# Lipid mediators in serum of female C57BL/6J mice kept at thermoneutrality (30°C) for one week

Female C57BL/6J mice were housed for a week at 30°C. At this thermoneutral temperature mice need little adaptive thermogenesis from brown and beige fat. Their serum was profiled for oxylipins, the signalling lipids made from polyunsaturated fatty acids, using targeted LC-MS/MS. These animals are the reference group for a one-week cold exposure.

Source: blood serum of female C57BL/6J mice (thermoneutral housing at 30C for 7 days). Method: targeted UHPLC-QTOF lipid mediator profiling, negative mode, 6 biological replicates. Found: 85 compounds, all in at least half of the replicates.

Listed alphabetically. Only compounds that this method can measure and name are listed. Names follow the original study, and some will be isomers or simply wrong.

  10-HDHA
  11,12-DiHETrE
  11,12-EET
  11-HDHA — seen in 4 of 6
  11-HEPE
  11-HETE
  11beta-PGF2a or PGF2b — seen in 4 of 6
  12(13)-EpOME
  12,13-DiHOME
  12-HEPE
  12-HETE
  12-OxoETE
  13,14-Dihydro-15-keto-PGA2
  13,14-dihydro-15-keto-PGD2 — seen in 3 of 6
  13,14-dihydro-15-keto-PGE2 — seen in 4 of 6
  13,14-dihydro-15-keto-PGF2a — seen in 4 of 6
  13,14-dihydro-PGE1
  13-HDHA — seen in 3 of 6
  13-HODE
  13-HOTrE
  13-OxoODE
  14(15)-EpETE
  14,15-DiHETE — seen in 3 of 6
  14,15-DiHETrE
  14,15-EET
  14-HDHA
  15-Deoxy-PGD2 — seen in 4 of 6
  15-Deoxy-PGJ2 — seen in 5 of 6
  15-HEPE — seen in 5 of 6
  15-HETE
  15-HETrE
  15-OxoETE
  16(17)-EpDPE
  16-HDHA
  16-HETE
  17(18)-EpETE
  17,18-DiHETE
  17-HDHA — seen in 4 of 6
  17-HETE
  18-HEPE
  18-HETE
  19(20)-EpDPE
  19,20-DiHDPA
  20-HDHA
  20-HETE
  4-HDHA
  5,6-DiHETE — seen in 5 of 6
  5,6-DiHETrE
  5,6-EET
  5-HEPE
  5-HETE
  5-HETrE
  5-iPF2a-VI — seen in 4 of 6
  5-OxoETE — seen in 5 of 6
  6-keto-PGF1a — seen in 4 of 6
  7-HDHA
  8,9-DiHETrE
  8,9-EET
  8-HDHA
  8-HEPE
  8-HETE
  8-HETrE
  8-iso-PGF2a — seen in 4 of 6
  9(10)-EpOME
  9,10-DiHOME
  9-HEPE
  9-HETE
  9-HODE
  9-HOTrE
  9-OxoODE
  Bicyclo-PGE2 — seen in 4 of 6
  delta12-PGJ2 — seen in 4 of 6
  Hepoxilin A3 — seen in 5 of 6
  LTB4 — seen in 4 of 6
  LXA4 — seen in 5 of 6
  LXB4 — seen in 3 of 6
  PD1 — seen in 5 of 6
  PGA2 or PGJ2 — seen in 4 of 6
  PGD2 — seen in 3 of 6
  PGE1 or PGD1 — seen in 3 of 6
  PGE2 or PGD2 — seen in 4 of 6
  PGF1a
  Tetranor-12-HETE
  TXB2 — seen in 5 of 6
  TXB3 — seen in 3 of 6

Alongside the common HETEs, HDHAs and prostaglandins, specialised pro-resolving mediators such as protectin D1 and lipoxins A4 and B4 were detected, together with the prostacyclin metabolite 6-keto-PGF1a. Serum is made by clotting, so some platelet eicosanoids, notably TXB2 and 12-HETE, form after the blood is drawn.